== B4FWU6 (Glutathione reductase), Zea mays ==

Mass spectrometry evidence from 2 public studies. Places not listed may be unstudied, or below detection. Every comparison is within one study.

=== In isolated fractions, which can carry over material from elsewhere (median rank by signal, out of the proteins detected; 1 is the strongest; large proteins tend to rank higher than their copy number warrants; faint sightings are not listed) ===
  root apoplast, apoplastic fluid [#32 of 1200 (1 study)]
  leaf, depleted of abundant proteins [#380 of 2100 (1 study)]

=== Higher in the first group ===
  RuBisCO-depleted leaf extracts of maize inbred B73; drought (10 days) vs well-watered, in inbred B73: 2.9× (n=3)